**Nuf2 (Kinetochore protein Nuf2) in Rattus norvegicus**

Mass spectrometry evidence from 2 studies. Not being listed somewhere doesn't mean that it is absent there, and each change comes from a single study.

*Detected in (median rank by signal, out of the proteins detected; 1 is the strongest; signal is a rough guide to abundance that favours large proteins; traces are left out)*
- heart primordium; no. 2300 of 7200 (1 study)
- INS-1 832/13 cells; no. 1800 of 3200 (1 study)
- primitive heart tube; no. 3700 of 7100 (1 study)